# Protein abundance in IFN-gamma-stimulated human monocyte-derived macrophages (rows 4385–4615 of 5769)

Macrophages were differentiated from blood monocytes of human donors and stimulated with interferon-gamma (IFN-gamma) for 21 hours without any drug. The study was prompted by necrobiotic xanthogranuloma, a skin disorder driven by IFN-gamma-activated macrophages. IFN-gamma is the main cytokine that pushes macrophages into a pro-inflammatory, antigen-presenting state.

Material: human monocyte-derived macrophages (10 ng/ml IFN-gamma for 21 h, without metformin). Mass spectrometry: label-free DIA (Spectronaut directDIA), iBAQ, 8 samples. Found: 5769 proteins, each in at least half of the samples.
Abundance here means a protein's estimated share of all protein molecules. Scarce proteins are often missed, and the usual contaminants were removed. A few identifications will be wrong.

4385. ADAM8 – Disintegrin and metalloproteinase domain-containing protein 8  2.8 ppm
4386. TIMM17B – Mitochondrial import inner membrane translocase subunit Tim17-B  2.8 ppm
4387. MPHOSPH10 – U3 small nucleolar ribonucleoprotein protein MPP10  2.8 ppm
4388. KCNJ2 – Inward rectifier potassium channel 2  2.8 ppm
4389. MTHFR – Methylenetetrahydrofolate reductase (NADPH)  2.8 ppm
4390. TMBIM1 – Protein lifeguard 3  2.8 ppm
4391. RFC4 – Replication factor C subunit 4  2.8 ppm
4392. MKRN2 – E3 ubiquitin-protein ligase makorin-2  2.8 ppm
4393. RFC5 – Replication factor C subunit 5  2.8 ppm
4394. IQSEC1 – IQ motif and SEC7 domain-containing protein 1  2.8 ppm
4395. ATL2 – Atlastin-2  2.8 ppm
4396. CDK7 – Cyclin-dependent kinase 7  2.8 ppm
4397. TNFRSF14 – Tumor necrosis factor receptor superfamily member 14  2.8 ppm
4398. AARSD1 – Alanyl-tRNA editing protein Aarsd1  2.8 ppm, detected in 7 of 8
4399. MTIF2 – Translation initiation factor IF-2, mitochondrial  2.8 ppm
4400. CD109 – CD109 antigen  2.8 ppm
4401. DENND3 – DENN domain-containing protein 3  2.8 ppm
4402. ZMIZ2 – Zinc finger MIZ domain-containing protein 2  2.7 ppm
4403. DIS3L2 – DIS3-like exonuclease 2  2.7 ppm
4404. STAG2 – Cohesin subunit SA-2  2.7 ppm
4405. UBE2O – (E3-independent) E2 ubiquitin-conjugating enzyme  2.7 ppm
4406. ATPAF1 – ATP synthase mitochondrial F1 complex assembly factor 1  2.7 ppm
4407. DCAF8 – DDB1- and CUL4-associated factor 8  2.7 ppm
4408. CCDC97 – Coiled-coil domain-containing protein 97  2.7 ppm
4409. TUSC2 – Tumor suppressor candidate 2  2.7 ppm
4410. SCIMP – SLP adapter and CSK-interacting membrane protein  2.7 ppm
4411. ENOSF1 – Mitochondrial enolase superfamily member 1  2.7 ppm
4412. DDX41 – Probable ATP-dependent RNA helicase DDX41  2.7 ppm
4413. RBPJ – Recombining binding protein suppressor of hairless  2.7 ppm
4414. CIB1 – Calcium and integrin-binding protein 1  2.7 ppm
4415. C1orf52 – UPF0690 protein C1orf52  2.7 ppm
4416. SRPK2 – SRSF protein kinase 2  2.7 ppm
4417. FLCN – Folliculin  2.7 ppm
4418. PHAX – Phosphorylated adapter RNA export protein  2.7 ppm
4419. SMARCA2 – SWI/SNF-related matrix-associated actin-dependent regulator of chromatin subfamily A member 2  2.7 ppm
4420. TBC1D9 – TBC1 domain family member 9  2.7 ppm
4421. IRF7 – Interferon regulatory factor 7  2.7 ppm
4422. CDC16 – Cell division cycle protein 16 homolog  2.7 ppm
4423. BAZ1B – Tyrosine-protein kinase BAZ1B  2.7 ppm
4424. BAG3 – BAG family molecular chaperone regulator 3  2.7 ppm
4425. PPP2R5B – Serine/threonine-protein phosphatase 2A 56 kDa regulatory subunit beta isoform  2.7 ppm
4426. ZEB2 – Zinc finger E-box-binding homeobox 2  2.7 ppm
4427. NDC1 – Nucleoporin NDC1  2.7 ppm
4428. PGM2L1 – Glucose 1,6-bisphosphate synthase  2.7 ppm
4429. KCTD5 – BTB/POZ domain-containing protein KCTD5  2.6 ppm
4430. EXD2 – Exonuclease 3'-5' domain-containing protein 2  2.6 ppm
4431. DDB2 – DNA damage-binding protein 2  2.6 ppm
4432. SNUPN – Snurportin-1  2.6 ppm
4433. COQ8A – Atypical kinase COQ8A, mitochondrial  2.6 ppm
4434. SLC36A1 – Proton-coupled amino acid transporter 1  2.6 ppm
4435. SYF2 – Pre-mRNA-splicing factor SYF2  2.6 ppm
4436. RALBP1 – RalA-binding protein 1  2.6 ppm
4437. PSD4 – PH and SEC7 domain-containing protein 4  2.6 ppm
4438. NLRX1 – NLR family member X1  2.6 ppm
4439. MIF4GD – MIF4G domain-containing protein  2.6 ppm, detected in 7 of 8
4440. C2CD5 – C2 domain-containing protein 5  2.6 ppm
4441. CACUL1 – CDK2-associated and cullin domain-containing protein 1  2.6 ppm
4442. MAP3K7 – Mitogen-activated protein kinase kinase kinase 7  2.6 ppm
4443. RNF31 – E3 ubiquitin-protein ligase RNF31  2.6 ppm
4444. ANKS1A – Ankyrin repeat and SAM domain-containing protein 1A  2.6 ppm
4445. RBM27 – RNA-binding protein 27  2.6 ppm
4446. NDOR1 – NADPH-dependent diflavin oxidoreductase 1  2.6 ppm
4447. NOL3 – Nucleolar protein 3  2.6 ppm
4448. CYLD – Ubiquitin carboxyl-terminal hydrolase CYLD  2.6 ppm
4449. UBQLN4 – Ubiquilin-4  2.6 ppm
4450. SNX29 – Sorting nexin-29  2.6 ppm
4451. TRIP11 – Thyroid receptor-interacting protein 11  2.6 ppm
4452. DHX38 – Pre-mRNA-splicing factor ATP-dependent RNA helicase PRP16  2.6 ppm
4453. MAN1B1 – Endoplasmic reticulum mannosyl-oligosaccharide 1,2-alpha-mannosidase  2.6 ppm
4454. CDC23 – Cell division cycle protein 23 homolog  2.6 ppm
4455. GTF3C1 – General transcription factor 3C polypeptide 1  2.6 ppm
4456. N4BP2L1 – NEDD4-binding protein 2-like 1  2.6 ppm
4457. CNEP1R1 – Nuclear envelope phosphatase-regulatory subunit 1  2.6 ppm
4458. AACS – Acetoacetyl-CoA synthetase  2.6 ppm
4459. RAPGEF2 – Rap guanine nucleotide exchange factor 2  2.6 ppm
4460. NAGPA – N-acetylglucosamine-1-phosphodiester alpha-N-acetylglucosaminidase  2.6 ppm
4461. TMEM223 – Transmembrane protein 223  2.6 ppm
4462. CCDC91 – Coiled-coil domain-containing protein 91  2.6 ppm
4463. ADO – 2-aminoethanethiol dioxygenase  2.6 ppm
4464. CETN2 – Centrin-2  2.6 ppm
4465. PPHLN1 – Periphilin-1  2.6 ppm
4466. TBC1D24 – TBC1 domain family member 24  2.5 ppm
4467. MTMR10 – Myotubularin-related protein 10  2.5 ppm
4468. IKBKE – Inhibitor of nuclear factor kappa-B kinase subunit epsilon  2.5 ppm
4469. YTHDC1 – YTH domain-containing protein 1  2.5 ppm
4470. UVRAG – UV radiation resistance-associated gene protein  2.5 ppm
4471. THOC5 – THO complex subunit 5  2.5 ppm
4472. CALHM2 – Calcium homeostasis modulator protein 2  2.5 ppm
4473. ACSS1 – Acetyl-coenzyme A synthetase 2-like, mitochondrial  2.5 ppm
4474. SHKBP1 – SH3KBP1-binding protein 1  2.5 ppm
4475. ZC3H7A – Zinc finger CCCH domain-containing protein 7A  2.5 ppm
4476. PCIF1 – mRNA (2'-O-methyladenosine-N(6)-)-methyltransferase  2.5 ppm, detected in 7 of 8
4477. DMXL1 – DmX-like protein 1  2.5 ppm
4478. FYCO1 – FYVE and coiled-coil domain-containing protein 1  2.5 ppm
4479. C2orf49 – Ashwin  2.5 ppm
4480. UQCC1 – Ubiquinol-cytochrome c reductase complex assembly factor 1  2.5 ppm
4481. TWSG1 – Twisted gastrulation protein homolog 1  2.5 ppm
4482. OXR1 – Oxidation resistance protein 1  2.5 ppm
4483. TMLHE – Trimethyllysine dioxygenase, mitochondrial  2.5 ppm
4484. DHX29 – ATP-dependent RNA helicase DHX29  2.5 ppm
4485. PLEKHG3 – Pleckstrin homology domain-containing family G member 3  2.5 ppm
4486. SMYD5 – Protein-lysine N-trimethyltransferase SMYD5  2.5 ppm, detected in 7 of 8
4487. ARHGAP10 – Rho GTPase-activating protein 10  2.5 ppm
4488. ISCA1 – Iron-sulfur cluster assembly 1 homolog, mitochondrial  2.5 ppm, detected in 5 of 8
4489. TEP1 – Telomerase protein component 1  2.5 ppm
4490. VPS50 – Syndetin  2.5 ppm
4491. MCUB – Calcium uniporter regulatory subunit MCUb, mitochondrial  2.5 ppm
4492. TMEM51 – Transmembrane protein 51  2.5 ppm
4493. MREG – Melanoregulin  2.5 ppm
4494. PLEKHM2 – Pleckstrin homology domain-containing family M member 2  2.5 ppm
4495. LIG4 – DNA ligase 4  2.5 ppm
4496. CYB5R2 – NADH-cytochrome b5 reductase 2  2.5 ppm
4497. UBXN7 – UBX domain-containing protein 7  2.5 ppm
4498. RCAN1 – Calcipressin-1  2.5 ppm
4499. IDS – Iduronate 2-sulfatase  2.5 ppm
4500. HFE – Hereditary hemochromatosis protein  2.5 ppm
4501. MAGED2 – Melanoma-associated antigen D2  2.5 ppm
4502. SCIN – Scinderin  2.5 ppm, detected in 7 of 8
4503. WDR13 – WD repeat-containing protein 13  2.5 ppm
4504. MAIP1 – m-AAA protease-interacting protein 1, mitochondrial  2.4 ppm
4505. ADAM28 – Disintegrin and metalloproteinase domain-containing protein 28  2.4 ppm
4506. STK39 – STE20/SPS1-related proline-alanine-rich protein kinase  2.4 ppm
4507. NDUFAF7 – Protein arginine methyltransferase NDUFAF7, mitochondrial  2.4 ppm
4508. CDC34 – Ubiquitin-conjugating enzyme E2 R1  2.4 ppm
4509. AAR2 – Protein AAR2 homolog  2.4 ppm
4510. NDUFAF1 – Complex I intermediate-associated protein 30, mitochondrial  2.4 ppm
4511. AFG2A – ATPase family gene 2 protein homolog A  2.4 ppm
4512. EDEM3 – ER degradation-enhancing alpha-mannosidase-like protein 3  2.4 ppm
4513. AGA – N(4)-(beta-N-acetylglucosaminyl)-L-asparaginase  2.4 ppm
4514. DHX8 – ATP-dependent RNA helicase DHX8  2.4 ppm
4515. ABHD3 – Phospholipase ABHD3  2.4 ppm
4516. ZFYVE1 – Zinc finger FYVE domain-containing protein 1  2.4 ppm
4517. GIMAP6 – GTPase IMAP family member 6  2.4 ppm
4518. REEP3 – Receptor expression-enhancing protein 3  2.4 ppm
4519. SIL1 – Nucleotide exchange factor SIL1  2.4 ppm
4520. OXSM – 3-oxoacyl-[acyl-carrier-protein] synthase, mitochondrial  2.4 ppm
4521. ITM2B – Integral membrane protein 2B  2.4 ppm
4522. PHACTR2 – Phosphatase and actin regulator 2  2.4 ppm
4523. TSR1 – Pre-rRNA-processing protein TSR1 homolog  2.4 ppm
4524. USF1 – Upstream stimulatory factor 1  2.4 ppm, detected in 7 of 8
4525. THAP11 – THAP domain-containing protein 11  2.4 ppm
4526. INTS13 – Integrator complex subunit 13  2.4 ppm
4527. SMPD4 – Sphingomyelin phosphodiesterase 4  2.4 ppm
4528. CD101 – Immunoglobulin superfamily member 2  2.4 ppm
4529. CARD8 – Caspase recruitment domain-containing protein 8  2.4 ppm
4530. ELP3 – Elongator complex protein 3  2.4 ppm
4531. EIF1B – Eukaryotic translation initiation factor 1b  2.4 ppm
4532. NOLC1 – Nucleolar and coiled-body phosphoprotein 1  2.4 ppm
4533. MYO1A – Unconventional myosin-Ia  2.4 ppm
4534. PANK2 – Pantothenate kinase 2, mitochondrial  2.4 ppm
4535. GDPGP1 – GDP-D-glucose phosphorylase 1  2.3 ppm, detected in 7 of 8
4536. ATP9B – Probable phospholipid-transporting ATPase IIB  2.3 ppm
4537. PRKAR2B – cAMP-dependent protein kinase type II-beta regulatory subunit  2.3 ppm
4538. DHX30 – ATP-dependent RNA helicase DHX30  2.3 ppm
4539. PPP3CC – Serine/threonine-protein phosphatase 2B catalytic subunit gamma isoform  2.3 ppm
4540. CNOT10 – CCR4-NOT transcription complex subunit 10  2.3 ppm
4541. CAPN7 – Calpain-7  2.3 ppm
4542. AKR1C3 – Aldo-keto reductase family 1 member C3  2.3 ppm, detected in 7 of 8
4543. CCRL2 – C-C chemokine receptor-like 2  2.3 ppm
4544. WDR75 – WD repeat-containing protein 75  2.3 ppm
4545. IVNS1ABP – Influenza virus NS1A-binding protein  2.3 ppm
4546. SRD5A3 – Polyprenal reductase  2.3 ppm
4547. DTX2 – Probable E3 ubiquitin-protein ligase DTX2  2.3 ppm
4548. PFKFB2 – 6-phosphofructo-2-kinase/fructose-2,6-bisphosphatase 2  2.3 ppm
4549. SLC16A10 – Monocarboxylate transporter 10  2.3 ppm
4550. CUTC – Copper homeostasis protein cutC homolog  2.3 ppm, detected in 7 of 8
4551. TRMT61A – tRNA (adenine(58)-N(1))-methyltransferase catalytic subunit TRMT61A  2.3 ppm
4552. HDAC3 – Histone deacetylase 3  2.3 ppm
4553. GTF3C2 – General transcription factor 3C polypeptide 2  2.3 ppm
4554. PPWD1 – Peptidylprolyl isomerase domain and WD repeat-containing protein 1  2.3 ppm
4555. MLST8 – Target of rapamycin complex subunit LST8  2.3 ppm
4556. VWA8 – von Willebrand factor A domain-containing protein 8  2.3 ppm
4557. FAM210A – Protein FAM210A  2.3 ppm
4558. PYURF – Protein preY, mitochondrial  2.3 ppm
4559. G6PC3 – Glucose-6-phosphatase 3  2.3 ppm
4560. SSH1 – Protein phosphatase Slingshot homolog 1  2.3 ppm
4561. METTL26 – Methyltransferase-like 26  2.3 ppm
4562. SLFN11 – Schlafen family member 11  2.3 ppm
4563. ABHD13 – Protein ABHD13  2.3 ppm
4564. NFYC – Nuclear transcription factor Y subunit gamma  2.3 ppm
4565. RMND5A – E3 ubiquitin-protein transferase RMND5A  2.3 ppm
4566. ZNF787 – Zinc finger protein 787  2.3 ppm
4567. MINPP1 – Multiple inositol polyphosphate phosphatase 1  2.3 ppm, detected in 7 of 8
4568. GALNT4 – Polypeptide N-acetylgalactosaminyltransferase 4  2.3 ppm
4569. PDPK1 – 3-phosphoinositide-dependent protein kinase 1  2.3 ppm
4570. CD200R1 – Cell surface glycoprotein CD200 receptor 1  2.2 ppm
4571. TIMMDC1 – Complex I assembly factor TIMMDC1, mitochondrial  2.2 ppm
4572. SLC9B2 – Sodium/hydrogen exchanger 9B2  2.2 ppm, detected in 6 of 8
4573. CTR9 – RNA polymerase-associated protein CTR9 homolog  2.2 ppm
4574. DDX50 – ATP-dependent RNA helicase DDX50  2.2 ppm
4575. SFXN2 – Sideroflexin-2  2.2 ppm
4576. C2orf76 – UPF0538 protein C2orf76  2.2 ppm, detected in 7 of 8
4577. NOTCH2 – Neurogenic locus notch homolog protein 2  2.2 ppm
4578. GRK6 – G protein-coupled receptor kinase 6  2.2 ppm
4579. NCKIPSD – NCK-interacting protein with SH3 domain  2.2 ppm
4580. PHKA2 – Phosphorylase b kinase regulatory subunit alpha, liver isoform  2.2 ppm
4581. ATG16L1 – Autophagy-related protein 16-1  2.2 ppm
4582. MTHFD1L – Monofunctional C1-tetrahydrofolate synthase, mitochondrial  2.2 ppm
4583. KLC2 – Kinesin light chain 2  2.2 ppm
4584. INPP4A – Inositol polyphosphate-4-phosphatase type I A  2.2 ppm
4585. QPCTL – Glutaminyl-peptide cyclotransferase-like protein  2.2 ppm
4586. KDM3B – Lysine-specific demethylase 3B  2.2 ppm
4587. SLC35A2 – UDP-galactose translocator  2.2 ppm
4588. MRPS18C – Small ribosomal subunit protein bS18m  2.2 ppm
4589. NFKBIA – NF-kappa-B inhibitor alpha  2.2 ppm
4590. POTEJ – POTE ankyrin domain family member J  2.2 ppm
4591. IRF2BPL – Probable E3 ubiquitin-protein ligase IRF2BPL  2.2 ppm
4592. ATM – Serine-protein kinase ATM  2.2 ppm
4593. DENND6A – Protein DENND6A  2.2 ppm
4594. SLC30A9 – Proton-coupled zinc antiporter SLC30A9, mitochondrial  2.2 ppm
4595. MCM2 – DNA replication licensing factor MCM2  2.2 ppm
4596. BAZ2A – Bromodomain adjacent to zinc finger domain protein 2A  2.2 ppm
4597. PBRM1 – Protein polybromo-1  2.1 ppm
4598. P4HA2 – Prolyl 4-hydroxylase subunit alpha-2  2.1 ppm
4599. PDS5B – Sister chromatid cohesion protein PDS5 homolog B  2.1 ppm
4600. ZC3H4 – Zinc finger CCCH domain-containing protein 4  2.1 ppm
4601. PSME4 – Proteasome activator complex subunit 4  2.1 ppm
4602. LDLR – Low-density lipoprotein receptor  2.1 ppm
4603. CWC27 – Spliceosome-associated protein CWC27 homolog  2.1 ppm
4604. DENND11 – DENN domain-containing protein 11  2.1 ppm
4605. RFC2 – Replication factor C subunit 2  2.1 ppm
4606. SP1 – Transcription factor Sp1  2.1 ppm
4607. NTAN1 – Protein N-terminal asparagine amidohydrolase  2.1 ppm
4608. ARB2A – Cotranscriptional regulator ARB2A  2.1 ppm
4609. RILP – Rab-interacting lysosomal protein  2.1 ppm
4610. NBAS – NBAS subunit of NRZ tethering complex  2.1 ppm
4611. PRRC2A – Protein PRRC2A  2.1 ppm
4612. CDC42EP4 – Cdc42 effector protein 4  2.1 ppm, detected in 7 of 8
4613. SLC46A1 – Proton-coupled folate transporter  2.1 ppm
4614. OGFOD3 – 2-oxoglutarate and iron-dependent oxygenase domain-containing protein 3  2.1 ppm
4615. MSH2 – DNA mismatch repair protein Msh2  2.1 ppm